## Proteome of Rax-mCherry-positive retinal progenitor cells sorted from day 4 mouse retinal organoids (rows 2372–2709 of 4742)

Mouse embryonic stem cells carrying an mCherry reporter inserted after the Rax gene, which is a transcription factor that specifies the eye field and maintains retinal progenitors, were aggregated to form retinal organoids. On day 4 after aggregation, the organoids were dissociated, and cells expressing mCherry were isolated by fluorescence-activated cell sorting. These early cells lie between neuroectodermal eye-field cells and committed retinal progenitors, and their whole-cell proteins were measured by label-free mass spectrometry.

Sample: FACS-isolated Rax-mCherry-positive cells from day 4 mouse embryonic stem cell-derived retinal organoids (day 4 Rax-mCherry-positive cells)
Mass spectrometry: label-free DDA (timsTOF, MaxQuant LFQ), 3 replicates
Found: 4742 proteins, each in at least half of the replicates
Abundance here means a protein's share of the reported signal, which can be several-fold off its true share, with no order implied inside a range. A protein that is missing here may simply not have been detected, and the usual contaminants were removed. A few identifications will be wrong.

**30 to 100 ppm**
Aars2
Abcb7
Acat1
Acin1
Ado
Agfg1
Akap13
Aldh16a1
Anxa7
Ap3m1
As3mt
Atp13a1
Atp1b3
Atp6v0d1
Cc2d1b
Ccdc50
Ccdc6
Ccnk
Ccnt1
Cdh2
Cdk2
Chchd4
Ciao2b
Clpb
Cmtr1
Cops7b
Crip2
Dbr1
Dennd5b
Dhps
Diaph1
Dido1
Dlgap4
Dna2
Dnajb6
Dnajc17
Dnajc3
Dr1
Eci2
Eif1b
Eif2d
Eipr1
Exog
Fkbp2
Gaa
Gabarapl2
Galnt2
Gemin4
Gli3
Glmn
Gns
Gtf3c3
H1-3
Hadhb
Hdhd2
Hibch
Incenp
Ints5
Ipo8
Irf2bp2
Jarid2
Kat8
Kdm5c
Kifbp
Kti12
Lactb2
Lcmt1
Lhx5/Lhx1
Lin28b
Lpcat1
Ltn1
Lztfl1
Map2k2
Map2k4
Mapkapk2
Mettl2
Mgme1
Mical1
Mlst8
Mocs3
Morf4l2
Mrpl19
Mrpl23
Mrpl28
Mrpl3
Mrpl9
Mrps35
Msra
Mtdh
Mtor
Mvk
Myl12a
Nadk2
Ndc1
Ndufab1
Ndufb5
Ndufs4
Ndufs6
Nelfcd
Nelfe
Nfya
Nhlrc2
Nol7
Nop10
Nosip
Nrf1
Nubp2
Osbpl1a
Otud6b
Pals2
Pccb
Pdcd10
Pdhx
Pdxp
Pef1
Pex19
Pih1d1
Pnpla6
Pofut1
Pold3
Ppm1a
Ppp1r10
Prrc1
Prune1
Psmd10
Pus1
Q5EBG8, Uncharacterized protein C1orf50 homolog
Rab23
Rabggta
Rad23a
Raf1
Rala
Rbm25
Rbm5
Rbm7
Rdx
Rexo4
Rheb
Rhot1
Rnf113a2
Rps6ka3
Rrp8
Scly
Scyl1
Scyl2
Sdf2l1
Sdhd
Sec61a1
Septin6
Sh3pxd2b
Smarca1
Smc5
Smg8
Sptlc2
Srsf7
Ssbp3/Ssbp2
Stag1
Stk38
Strn4
Sufu
Supt6h
Taf1b
Tbc1d17
Tbcc
Tbrg4
Tcaf1
Tcf25
Tdp1
Terf1
Tex30
Tfam
Tln2
Tollip
Tpd52
Tpmt
Trappc3
Ttf2
Tubgcp3
Tut1
Uap1l1
Uba5
Ube2g1
Ube2r2
Unc119
Usp24
Utp11
Vac14
Vamp3/Vamp2
Vcpip1
Vps28
Xpo4
Xpot
Zc3h7b
Znf830
Zng1

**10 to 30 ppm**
Abitram
Abt1
Acadl
Acot9
Acp6
Acsf3
Acyp1
Adat1
Add3
Agap1
Ahsa2
Akr1b8
Aldh6a1
Alpl
Apaf1
Arl1
Armc6
Aspscr1
Atm
Atp5mj
Atrx
Blm
Brcc3
Brox
Cask
Ccs
Cdca7
Cep43
Cep97
Cfap20
Cisd2
Cmss1
Cnot7
Cnot8
Cpe
Cpox
Crabp1
Cryzl1
Ctsa
Cxadr
Dcun1d5
Ddx49
Dguok
Dhcr7
Dlgap5
Dync1li2
Eef1akmt1
Enoph1
Ep400
Faim
Far1
Fyttd1
Gla
Gmppb
Gpn1
Grcc10
Gss
Haus3
Higd1a
Hjurp
Ints6
Klhdc2
Lias
Lpp
Mapk12
Mark3
Mavs
Mcts1
Med12
Med14
Mrpl11
Mrps2
Mrps30
Mrps7
Nanp
Nbn
Ndufs5
Nelfa
Niban2
Nmnat1
Pak4
Pals1
Paox
Pbk
Pbx1
Pcdhgb1
Pdlim5
Pla2g15
Polr1e
Ppif
Ppp1r14b
Ppp6r3
Ppt1
Preb
Prtg
Psmg4
Psph
Ptbp3
Ptk7
Ptpn12
Rab10
Rcbtb2
REFSEQ:XP_001252647
Rnf7
Rsf1
Sccpdh
Senp1
Skp2
Slbp
Slc7a6os
Smap1
Snap47
Snf8
Sox3
Spcs1
Stam
Stx12
Surf2
Surf6
Tbl2
Tcof1
Tkfc
Tm9sf4
Tnks1bp1
Tor1aip1
Trim2
Trmt10c
Trmt61a
Ttk
Tubgcp2
Uri1
Usp22
Utp23
Vps37b
Washc5
Wbp2
Wdfy1
Wdr41
Xpnpep3
Zc3hav1l
Zfp644
Znf24
Znf532